Title: Proteins of hemolymph plasma from partially fed female Ixodes ricinus ticks

Adult female castor bean ticks (Ixodes ricinus) were fed on guinea pigs for five days, which leaves them partially fed and before egg-yolk production. Hemolymph was collected from cut legs, pooled from several females per sample, and spun to remove hemocytes, leaving the soluble plasma. In ticks, the fat body associated with trachea is thought to secrete many plasma proteins, including nutrient carriers and humoral immune factors.

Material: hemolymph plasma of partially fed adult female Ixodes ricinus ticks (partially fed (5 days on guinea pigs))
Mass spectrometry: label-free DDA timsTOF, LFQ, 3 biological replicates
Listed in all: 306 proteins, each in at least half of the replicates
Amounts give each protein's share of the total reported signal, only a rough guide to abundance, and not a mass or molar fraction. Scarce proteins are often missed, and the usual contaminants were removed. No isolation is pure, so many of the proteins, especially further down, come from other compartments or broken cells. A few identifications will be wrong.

Putative vitellogenin-2 (V5GJN1): 49%; Hemelipoglyco-carrier protein CP3 (cp3): 4%; Putative microplusin (A0A0K8RHV4): 3.7%; Alpha-2-macroglobulin 1 splicing variant 1 (B8R3M2): 2.8%; Putative vitellogenin-b (V5ICY8): 2%; Putative vitellogenin-b (A0A090X7E6): 2%; Putative 8.9 kDa protein (A0A0K8RIZ7): 2%; Putative vitellogenin (A0A6B0VFW3): 1.9%; Alpha-2-macroglobulin 2 splicing variant 1 (A0A6B0VH44): 1.7%; Putative vitellogenin-2 (A0A6B0VGF6): 1.5%; Putative salivary protein antigen p23 (A0A0K8RKR7): 1.5%; Secreted protein (A0A147BG64): 1.5%; Putative til domain protein (A0A0K8RNV1): 1.4%; Putative vitellogenin-1 (V5H340): 1%; Putative microplusin (A0A131Y8T5): 0.99%; Putative two thyropin domains protein (A0A0K8R9C4): 0.87%; Iripin-5 (A0A0K8RJ89): 0.71%; Putative vitellogenin-b (A0A131XZV3): 0.65%.
Putative cathepsin l-like cysteine proteinase b (A0A0K8REA0): 0.62%; Putative ml domain protein (V5H0R1): 0.61%; Putative kazal-type serine protease inhibitor domain protein (V5HAZ7): 0.59%; Putative vitellogenin (A0A090XDX7): 0.52%; Putative serine proteinase inhibitor (A0A147BPH4): 0.52%; Putative ml domain protein (A0A0K8RGW6): 0.5%; Putative glycine rich protein (A0A0K8RPW2): 0.47%; Ricinusin (Q2XQV3): 0.44%; Putative vitellogenin-2 (A0A131Y9E6): 0.43%; Putative vitellogenin-2 (A0A147BPL2): 0.43%; Putative secreted protein (V5H5D1): 0.42%; Putative extracellular matrix protein slit (A0A147BTZ8): 0.4%; Putative transforming growth factor beta induced (A0A0K8R8B8): 0.39%; Putative cytotoxin-like protein (A0A0K8R7N7): 0.37%; Putative microplusin (A0A6B0US26): 0.34%; Actin (act): 0.33%; Putative chorion peroxidase (V5GG88): 0.32%; Secreted protein (A0A147BH40): 0.31%.
Uncharacterized protein (V5HMH9): 0.3%; SVWC domain-containing protein (A0A0K8R2V9): 0.29%; Putative pgfg repeat protein (A0A0K8RHD9): 0.29%; Superoxide dismutase (A0A147BGH0): 0.28%; Putative cytotoxin-like protein (A0A0K8R9N2): 0.24%; Putative conserved secreted protein (V5I1C9): 0.22%; Putative vitellogenin-2 (V5H7G7): 0.22%; C3 complement component 1 (A0A7L9DI94): 0.21%; Putative glycine rich protein (A0A147BV67): 0.2%; Putative secreted protein (A0A131Y5T9): 0.2%; Putative secreted protein (A0A131Y9K3): 0.2%; Putative catalytically inactive chitinase-like lectins (V5ICA0): 0.19%; Putative 8.9 kDa protein (A0A6B0UF47): 0.18%; Putative secreted protein (A0A090X9B3): 0.17%; Putative apolipoprotein b (V5HDM9): 0.17%; Putative salivary protein antigen p23 (A0A0K8RLA1): 0.17%; Uncharacterized protein (V5HGF3): 0.17%; Putative is4 protein (A0A0K8R950): 0.17%.
Putative dosage compensation complex subunit mle (V5IH29): 0.16%; Putative apolipophorin (A0A131XVS6): 0.16%; Putative secreted protein (V5IBG5): 0.15%; Putative family u69 unassigned peptidase (A0A6B0V1G2): 0.14%; Uncharacterized protein (V5H9X6): 0.14%; Putative alpha-macroglobulin (V5H7Z4): 0.13%; Putative cathepsin b (A0A0K8RDY9): 0.13%; Putative secreted protein (A0A147BFF6): 0.13%; Putative two thyropin domains protein (A0A0K8RBA1): 0.13%; Putative toll-like receptor 9 (A0A131Y879): 0.13%; Putative til domain protein (A0A0K8RN57): 0.12%; Putative secreted salivary gland peptide (A0A131XVU7): 0.12%; Putative cytotoxin-like protein (A0A0K8R827): 0.11%; Putative trypsin (V5ICJ5): 0.11%; Carboxypeptidase Q (A0A6B0VCI6): 0.11%; SVWC domain-containing protein (A0A131XNW7): 0.11%; Putative toll-like receptor 8 (V5H7Z1): 0.11%; Putative vitellogenin (A0A6B0VBT1): 0.1%.
Putative hemolectin (A0A6B0VH70): 0.1%; Antithrombin-III (A0A131XX34): 0.099%; Putative thyropin (A0A0K8RA73): 0.096%; IGFBP N-terminal domain-containing protein (V5H5G4): 0.094%; Tubulin beta chain (A0A0K8RBZ1): 0.094%; Putative netrin axonal chemotropic factor (A0A6B0VG42): 0.093%; Putative microtubule associated complex (V5IFC3): 0.091%; Putative apolipophorins-like protein (A0A131XTV8): 0.09%; Putative secreted salivary peptide (A0A147BPB9): 0.085%; Putative glycine-rich cell wall structural protein 1.0 (A0A6B0UXI2): 0.081%; Putative ml domain-containing protein (A0A131YB80): 0.08%; Alpha-amylase (V5ICT3): 0.08%; Putative ciboulot (A0A0K8RIY6): 0.078%; Putative saposin (A0A6B0VEP9): 0.076%; Putative heparin sulfate cell surface proteoglycan (A0A147BHE6): 0.075%; Putative matricellular protein osteonectin/sparc/bm-40 (A0A131Y217): 0.075%; Putative two thyropin domains protein (A0A0K8R8W9): 0.075%; Putative heat shock cognate 70 isoform 1 (A0A0K8R9H1): 0.073%.
Putative serine protease (A0A0K8R5S7): 0.071%; Putative til domain protein (A0A0K8R4D3): 0.071%; Putative conserved secreted protein (A0A6B0V8H2): 0.071%; Putative glycine proline-rich secreted proteinglycine proline-rich secreted protein (A0A147BWQ9): 0.07%; Putative microplusin (A0A0K8RDE7): 0.07%; Putative 8.9 kDa protein (V5ICZ5): 0.069%; Fructose-bisphosphate aldolase (A0A0K8RL54): 0.068%; Cathepsin C (A8D0K2): 0.064%; Putative secreted protein (A0A6B0ULW0): 0.064%; Putative receptor mediating netrin-dependent axon guidance (A0A147BGK1): 0.063%; Putative extracellular space (V5HBQ6): 0.063%; Putative salivary cystatin (A0A6B0USA3): 0.063%; Putative dosage compensation complex subunit mle (V5HP88): 0.063%; Putative niemann-pick type c1 protein (A0A0K8R6J5): 0.061%; Beta-N-acetylhexosaminidase (V5GL09): 0.06%; Putative secreted protein (A0A147BML1): 0.06%; Putative laminin beta 1a (V5GLN1): 0.054%; Profilin (A0A131Y447): 0.054%.
Putative secreted protein (A0A0K8RPW4): 0.054%; Superoxide dismutase (A0A0K8RHC8): 0.052%; Putative secreted protein (A0A090XEA4): 0.049%; Putative substrate adhesion-dependent cell spreading (V5ICQ8): 0.048%; Prokineticin domain-containing protein (A0A147BRC8): 0.048%; Heat shock protein 83 (A0A0K8R8N9): 0.046%; Putative secreted protein (V5IDH8): 0.044%; Putative peptidase inhibitor (A0A147BGU4): 0.044%; Putative myosin class v heavy chain (V5I3C9): 0.044%; Protein tyrosine phosphatase receptor type q isoform 1 (A0A6B0VDK1): 0.043%; Putative nidogen (V5ICX2): 0.043%; Peptidyl-prolyl cis-trans isomerase (ppiA): 0.043%; Putative preprodefensin 2 (A0A6B0U447): 0.043%; Putative granulin (V5H3E8): 0.042%; C3 complement component 2 (A0A6B0VF52): 0.042%; Putative secreted protein (A0A131Y8X2): 0.042%; Putative til domain protein (A0A0K8RMJ2): 0.041%; Putative secreted protein (V5HHC0): 0.04%.
Putative alpha crystallins (V5HGY8): 0.039%; Elongation factor 1-alpha (EF1alpha): 0.039%; Putative translation elongation factor 2 (A0A131XQ15): 0.039%; Putative blood meal-induced serine protease inhibitor (A0A131XS90): 0.039%; Alpha-L-fucosidase (A0A6B0VBE3): 0.038%; Putative secreted protein (A0A0K8R488): 0.037%; Putative calsyntenin (A0A6B0VH82): 0.037%; Putative microtubule associated complex (V5I2L8): 0.037%; Putative salivary secreted protein (A0A6B0V2S3): 0.037%; Fibrillin (A0A147BER9): 0.035%; Putative conserved secreted protein (A0A147BHU6): 0.035%; Tubulin alpha chain (TUBB): 0.035%; Putative til domain protein (A0A0K8R5W5): 0.035%; Putative vitellogenin-2 (A0A0K8R2Y7): 0.034%; Putative salivary cystatin (A0A0K8RAV8): 0.034%; Putative actin (A0A0K8RDF7): 0.033%; Putative secreted protein (A0A0K8RL02): 0.032%; Putative nad+--protein-arginine adp-ribosyltransferase (A0A6B0V950): 0.032%.
Putative transketolase (A0A131Y234): 0.03%; Putative maltase-glucoamylase (A0A6B0VGX9): 0.03%; Putative secreted protein (V5H4E2): 0.03%; Putative secreted protein (V5H3J1): 0.029%; Superoxide dismutase (A0A0K8RL33): 0.027%; Putative muscle lim protein isoform a isoform (A0A0K8R6Q5): 0.027%; Putative latency-associated nuclear antigen (A0A147BFZ7): 0.026%; Putative secreted protein (V5IID6): 0.026%; Arginine kinase (A0A131Y4M7): 0.025%; Transgelin (A0A0K8RAJ7): 0.025%; Putative secreted protein (A0A0K8RJB4): 0.025%; Putative cell wall protein (A0A147BBI5): 0.024%; Glyceraldehyde-3-phosphate dehydrogenase (GAPDH): 0.024%; Putative mucin (A0A0K8R6Q9): 0.024%; Fibronectin type-III domain-containing protein (A0A0K8R3S8): 0.024%; Putative hemolectin (A0A147BG35): 0.023%; Phospholipase A(2) (V5H8N1): 0.023%; Putative sodium/potassium-transporting atpase subunit beta (A0A147BQW9): 0.023%.
Putative conserved secreted protein (V5GXF3): 0.023%; Putative salivary cystatin (A0A147BWR5): 0.023%; Putative serine proteinase inhibitor (A0A147BNE7): 0.023%; Putative salivary gland secreted protein (Q2XPT3): 0.022%; Putative tick cistatins 1 (V5IGM5): 0.022%; Calponin (A0A131YC21): 0.022%; Putative procollagen c-endopeptidase enhancer (A0A147BMU0): 0.022%; Putative salivary kunitz domain protein (A0A147BW46): 0.021%; Mialostatin (V5H924): 0.02%; Complement component C2/Bf (A0A2D1UXD7): 0.02%; Putative tick serpins 41 (V5HG87): 0.02%; Putative secreted protein (A0A0K8RKZ7): 0.019%, found in 2 of 3; Putative til domain protein (A0A6B0U9N6): 0.019%, found in 2 of 3; Putative p-selectin (A0A6B0V2W8): 0.018%; Putative secreted protein (A0A6B0ULH8): 0.018%; Putative grp-3 322 glycine rich family (V5H0H2): 0.018%, found in 2 of 3; Metalloendopeptidase (V5HE54): 0.018%; Choline-specific glycerophosphodiester phosphodiesterase (A0A6B0VDK3): 0.018%.
Putative catalytically inactive chitinase-like lectin (A0A131Y9M9): 0.018%; Iripin-3 (A0A0K8RCY5): 0.018%; Putative glutathione peroxidase (A0A090X8N3): 0.017%; Putative serine proteinase inhibitor (A0A131XSF6): 0.016%; Putative secreted salivary protein (A0A131YAL8): 0.016%; Carboxylic ester hydrolase (A0A0K8R3H1): 0.016%; Putative elongation factor 1-beta (A0A131XUJ4): 0.016%; Putative collagen alpha-5iv chain (V5I5J4): 0.016%; Putative glutathione s-transferase (A0A147BI33): 0.016%; Putative lysosomal pro-x carboxypeptidase (A0A147BKM0): 0.016%; Phospholipase B-like (V5H983): 0.015%; Antithrombin-III (A0A0K8RPE8): 0.015%, found in 2 of 3; Translationally-controlled tumor protein homolog (A0A0K8R9F2): 0.015%; Putative cadherin egf lag seven-pass g-type receptor (A0A147BNT0): 0.015%; Putative collagen alpha chain type iv (V5ICX9): 0.014%; Putative cytotoxin (A0A131Y8K9): 0.013%; Putative chitinase (A0A0K8RIW9): 0.013%; Putative receptor mediating netrin-dependent axon guidance (V5ICR9): 0.013%.
Putative trypsin inhibitor like cysteine rich domain protein (A0A147BXA1): 0.013%; Putative microplusin (A0A0K8RJT0): 0.013%; Putative salivary cystatin (A0A6B0URV4): 0.013%, found in 2 of 3; VWFD domain-containing protein (A0A131XTR1): 0.012%; Putative cytoskeletal regulator flightless-i (A0A131Y1N0): 0.012%; Putative bpti/kunitz family of serine protease inhibitor (A0A6B0UEU2): 0.012%, found in 2 of 3; Putative til domain protein (A0A0K8RDJ4): 0.012%; Cathepsin D2 (E7E820): 0.012%; Putative midgut cysteine proteinase 2 (V5GJA7): 0.012%; Putative cytotoxin-like protein (A0A0K8R9K4): 0.012%; Putative tropomyosin (V5I1U7): 0.011%; Putative insulin growth factor binding protein (A0A131Y668): 0.011%; Putative trypsin-like serine protease (A0A6B0VD03): 0.011%; Putative peritrophic membrane chitin binding protein (A0A131XX37): 0.011%; Putative two thyropin protein (A0A6B0UZB8): 0.011%, found in 2 of 3; Putative thioredoxin peroxidase (A0A131Y732): 0.01%; Alpha-2-macroglobulin 3 (A0A147BDK7): 0.01%; 5-aminoimidazole-4-carboxamide ribonucleotide formyltransferase (V5IJL0): 0.01%, found in 2 of 3.
Chitin-binding type-2 domain-containing protein (V5GXB3): 0.01%; Putative family i8 unassigned peptidase inhibitor (A0A6B0V7B9): 0.01%; Alpha-mannosidase (A0A0K8RQE7): 0.0099%; Glutathione transferase (A0A0K8RKT7): 0.0095%; Putative tick cistatins 1 (V5IBS5): 0.0093%; Putative regulatory subunit of protein phosphatase 1 ppz1p and subunit of ppcdc (A0A131Y974): 0.0089%, found in 2 of 3; Protein tyrosine phosphatase receptor type q isoform 1 (A0A6B0VDM7): 0.0084%; Cuticle protein (Q9GP09): 0.0083%; Putative fatty acid-binding protein fabp (A0A0K8RLE6): 0.0083%; Putative myosin essential light chain ef-hand protein superfamily (A0A0K8R3E7): 0.0082%; Putative microplusin (A0A0K8RB39): 0.0081%; Putative secreted protein (A0A6B0V713): 0.008%; Putative niemann-pick type c-1a (V5GX94): 0.0078%; Putative receptor mediating netrin-dependent axon guidance (A0A131Y7L4): 0.0078%; RNA helicase (A0A0K8RLN8): 0.0076%; Putative secreted protein (A0A6B0VCC5): 0.0072%, found in 2 of 3; 6-phosphogluconate dehydrogenase, decarboxylating (A0A131XZX6): 0.0071%; Putative serine proteinase inhibitor (A0A6B0VB93): 0.007%, found in 2 of 3.
Putative actin depolymerizing factor (A0A0K8RLA6): 0.0069%, found in 2 of 3; Iristatin (A0A3S6I186): 0.0067%; Putative serine carboxypeptidase cpvl (V5HKL7): 0.0064%, found in 2 of 3; Uncharacterized protein (A0A147BXC9): 0.0064%, found in 2 of 3; Putative peritrophic membrane chitin binding protein (A0A131XT52): 0.0062%; Glucose-6-phosphate isomerase (A0A131Y210): 0.0062%; Putative til domain protein (A0A0K8RJW1): 0.0062%; Putative actin (A0A131XSH9): 0.0062%, found in 2 of 3; Putative heat shock protein (A0A0K8RE86): 0.0062%, found in 2 of 3; 40S ribosomal protein S12 (A0A0K8RHY9): 0.0062%; Putative collagen alpha-2iv chain (A0A147BPV5): 0.0061%; Alkaline phosphatase (V5H3K2): 0.0061%; Alpha-galactosidase (V5GIZ7): 0.0059%; Protein tyrosine phosphatase receptor type q isoform 1 (A0A147BD07): 0.0059%, found in 2 of 3; Putative conserved secreted protein (A0A6B0V4R2): 0.0058%, found in 2 of 3; Putative 8.9 kDa protein (A0A6B0UC69): 0.0058%, found in 2 of 3; Ig-like domain-containing protein (V5IH78): 0.0058%; Putative secreted protein (A0A0K8R8U4): 0.0057%.
Sushi domain-containing protein (A0A090XD34): 0.0056%; Putative calcium ion binding protein (V5H2D9): 0.0054%; Putative 14-3-3 logues (V5HMU2): 0.0052%, found in 2 of 3; Putative salivary cystatin (A0A0K8RMA7): 0.0052%, found in 2 of 3; Peroxidase (A0A147BCR5): 0.0051%; Putative formyltetrahydrofolate dehydrogenase (A0A6B0VEL5): 0.0049%; Putative squid (A0A6B0V8R0): 0.0048%; Putative cystatin jpipcys2a (A0A6B0URJ6): 0.0047%; Putative secreted salivary gland peptide (A0A090X7X7): 0.0046%, found in 2 of 3; CCT-beta (A0A0K8RAM4): 0.0046%; Putative serine protease-like protein (V5HAY7): 0.0046%; Putative actin-binding cytoskeleton protein filamin (A0A6B0VGE8): 0.0044%; Putative secreted protein (A0A131YAR7): 0.0044%, found in 2 of 3; Putative glucosidase ii catalytic alpha subunit (A0A131Y129): 0.0043%, found in 2 of 3; 2-phospho-D-glycerate hydro-lyase (A0A0K8RCB1): 0.0042%; C3 complement component 3 splicing variant 1 (A0A6B0VFH8): 0.0038%, found in 2 of 3; Putative beta-glucuronidase gusb glycosylhydrolase superfamily 2 (A0A090XD39): 0.0037%, found in 2 of 3; Carboxylic ester hydrolase (V5HBE7): 0.0036%.
Putative down syndrome cell adhesion molecule-like protein (A0A147BIV8): 0.0035%; Glutathione peroxidase (B6V3B5): 0.0034%, found in 2 of 3; Putative prosaposin (A0A0K8RRK3): 0.0031%, found in 2 of 3; Peptidylprolyl isomerase (A0A0K8R6E3): 0.0031%, found in 2 of 3; Rab GDP dissociation inhibitor (A0A6B0VAR3): 0.0031%, found in 2 of 3; Putative secreted protein (A0A6B0UIW6): 0.0031%, found in 2 of 3; SMB domain-containing protein (A0A090X8F5): 0.003%, found in 2 of 3; CCT-epsilon (A0A131XXE5): 0.003%; Putative hemolymph juvenile hormone binding protein (A0A147BG01): 0.0029%; Putative tick serine proteinase (V5H8D0): 0.0029%, found in 2 of 3; Putative heparan sulfate proteoglycan 2 (V5GZ45): 0.0028%, found in 2 of 3; Putative secreted protein (A0A0K8REJ8): 0.0027%, found in 2 of 3; Iripin-4 (A0A0K8RJV9): 0.0027%, found in 2 of 3; Malate dehydrogenase (A0A131XZW1): 0.0025%; Putative membrane glycoprotein lig-1 (V5ICU0): 0.0025%, found in 2 of 3; Ubiquitin-activating enzyme E1 (A0A090X7H4): 0.0024%, found in 2 of 3; Growth/differentiation factor 8 (A0A6B0VA32): 0.0023%, found in 2 of 3; Putative thymus-specific serine protease (A0A131Y7L3): 0.0023%, found in 2 of 3.
F-actin-capping protein subunit alpha (A0A090XD08): 0.0022%, found in 2 of 3; Citrate hydro-lyase (V5I183): 0.0022%, found in 2 of 3; Putative chloride intracellular channel exc-4 (A0A6B0V6N8): 0.0021%, found in 2 of 3; AIR carboxylase (A0A131XVF9): 0.0021%, found in 2 of 3; Putative cytotoxin-like protein (A0A0K8R7U8): 0.0021%, found in 2 of 3; Putative glycine rich protein (A0A0K8R498): 0.002%, found in 2 of 3; Fascin (A0A131Y590): 0.002%, found in 2 of 3; Methenyltetrahydrofolate cyclohydrolase (A0A0K8R6D3): 0.002%, found in 2 of 3; Triosephosphate isomerase (V5GWG4): 0.0018%, found in 2 of 3; Phosphoglycerate kinase (A0A0K8RCL0): 0.0017%, found in 2 of 3; Moesin/ezrin/radixin homolog 1 (A0A090XC63): 0.0016%, found in 2 of 3; Fibronectin type-III domain-containing protein (A0A0K8RK15): 0.0014%, found in 2 of 3; Carboxypeptidase (A0A0K8R915): 0.0012%, found in 2 of 3; Putative antimicrobial peptide microplusin (A0A090XDU2): 0.0012%, found in 2 of 3; T-complex protein 1 subunit gamma (A0A131Y078): 0.0011%, found in 2 of 3; Putative low-density lipoprotein receptor (V5H961): 0.001%, found in 2 of 3; Glucose-6-phosphate 1-dehydrogenase (A0A131Y2G6): 0.00097%, found in 2 of 3; Putative secreted protein (A0A0K8RH85): 0.00078%, found in 2 of 3.

Vitellogenin-like proteins and the hemelipoglyco-carrier CP3 lead the list, which fits the role of large lipid- and heme-carrying glycoproteins in tick hemolymph. Immune components are prominent, among them the antimicrobial microplusins and ricinusin, alpha-2-macroglobulins, C3 complement component and several serine protease inhibitors. The search used only tick sequences, so any guinea pig proteins from the blood meal would not have been identified.